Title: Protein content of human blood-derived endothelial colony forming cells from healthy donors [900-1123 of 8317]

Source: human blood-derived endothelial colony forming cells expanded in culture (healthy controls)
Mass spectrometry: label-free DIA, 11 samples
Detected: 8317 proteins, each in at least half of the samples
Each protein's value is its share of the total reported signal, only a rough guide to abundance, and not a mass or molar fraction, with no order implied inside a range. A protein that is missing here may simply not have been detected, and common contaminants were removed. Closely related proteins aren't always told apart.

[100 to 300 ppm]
AARS1
ACADM
ACADVL
ACE
ACOT9
AHSA1
AKAP12
ALDH6A1
ALDH7A1
AP2A2
API5
ARL3
ARNT
ARPP19
ARSA
ATL3
ATOX1
ATP2B4
ATP5MJ
BASP1
BCLAF1
BOLA2
CALCRL
CAPG
CBX3
CCAR2
CD34
CD81
CFL2
CGNL1
CHMP4B
CIRBP
CLIP1
CLTB
CPNE1
CPSF6
CRK
CRKL
CSK
CSNK2B
CTHRC1
CUSTOS
CYB5B
DARS1
DAZAP1
DCTN1
DDB1
DHX15
DNAJB11
DYNC1I2
DYNC1LI2
DYNLL1/DYNLL2
DYNLRB1
ECH1
ECHS1
EIF3B
EIF3F
EIF4A3
EIF4E
EIF5
ELOC
EMD
ERAP1
ERGIC1
ESAM
ETF1
ETHE1
FAHD1
FAM162A
FKBP9
FTH1
FUS
GALK1
GBA1
GDI1
GIGYF2
GNA11
GPD2
GPX8
GSPT2
GSR
GYG1
H1-0
H1-10
HARS1
HEBP1
HMGA2
HMGB2
HMGB3
HNRNPA0
HNRNPH2
HNRNPUL1
HPCAL1
HSD17B12
HSD17B4
ICAM1
IDH3A
IPO5
ITGB3
JPT1
JUP
KIAA0319L
KIF5B
KPNA3
KRT19
LMAN1
LRRC47
MAGED2
MAGOH/MAGOHB
MANF
MAPK3
ME2
MPDU1
MPST
MRPL12
MTDH
MTHFD1
MYCT1
MYO18A
NAA15
NAPA
NCEH1
NDUFA9
NDUFS8
NDUFV1
NHP2
NNT
NOP56
NOP58
NSF
NSFL1C
NTN4
NUCB1
NUP93
ORMDL2
OSTF1
PAICS
PAK2
PAPSS2
PARP1
PCYOX1
PDHB
PDIA5
PDLIM4
PFAS
PFDN2
PGM2
PGRMC2
PHPT1
PIR
PLOD2
PLOD3
PLVAP
PML
PMM2
PPM1G
PPP1R18
PSMB4
PSMC5
PSMC6
PSMD1
PSMD13
PSMD4
PSMD5
PSME2
PXN
RAB10
RAB13
RAB14
RAB1A
RAP1A
RASA1
RBM14
RNPEP
RNPS1
SAR1A
SARNP
SBDS
SCRN1
SEC61A1
SF1
SF3A3
SF3B1
SH3GL1
SH3GLB1
SLC38A7
SLC44A2
SNAP23
SNRPA
SNRPB
SNRPC
SNX12
SORBS2
SPATS2
SRRM2
SRRT
SRSF11
SRSF6
STOML2
SWAP70
SYNE3
SYNJ2BP
SYNM
SYPL1
TES
TFG
TIGAR
TJP1
TJP2
TMED2
TRA2B
TST
TUBB3
TXNDC12
U2AF1
U2AF2
UBE2K
UCHL3
UFC1
USO1
USP14
VBP1
YARS1
ZNF207